**Heat shock protein 16 (hsp16) in Schizosaccharomyces pombe [O14368]**

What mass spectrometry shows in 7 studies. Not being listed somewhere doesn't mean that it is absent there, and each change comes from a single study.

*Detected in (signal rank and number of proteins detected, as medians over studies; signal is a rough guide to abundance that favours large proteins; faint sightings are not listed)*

cultured cells: no. 1000 of 1800 (4 studies, 410 to 1500)

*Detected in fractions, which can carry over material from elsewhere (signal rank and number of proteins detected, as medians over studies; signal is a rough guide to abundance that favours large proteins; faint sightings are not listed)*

cultured cells, culture medium: no. 780 of 2800 (1 study)

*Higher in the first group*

fission yeast p41-nmt1:slp1 cells grown in EMM; thiamine (4 h, slp1 repression) vs 0 h: 1.8× (n=4)
fission yeast p41-nmt1:slp1 cells grown in EMM; thiamine (5 h, slp1 repression) vs 0 h: 2.1× (n=4)
fission yeast p41-nmt1:slp1 cells grown in EMM; thiamine (6 h, slp1 repression) vs 0 h: 3× (n=4)
Schizosaccharomyces pombe whole-cell lysates; phosphate-free medium for 4 h vs before starvation: 3.1×
Schizosaccharomyces pombe whole-cell lysates; phosphate-free medium for 8 h vs before starvation: 7.6×
Schizosaccharomyces pombe whole-cell lysates; phosphate-free medium for 12 h vs before starvation: 8.1×
Schizosaccharomyces pombe whole-cell lysates; phosphate-free medium for 24 h vs before starvation: 11×
culture medium of Schizosaccharomyces pombe cells grown in defined synthetic medium for 12 h; phosphate starvation for 12 h vs phosphate-replete medium: 7.1× (n=3)

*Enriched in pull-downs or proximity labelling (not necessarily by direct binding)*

anti-GFP pull-downs from Schizosaccharomyces pombe cells; Epe1-GFP pull-down vs untagged control: 5.1× (n=3)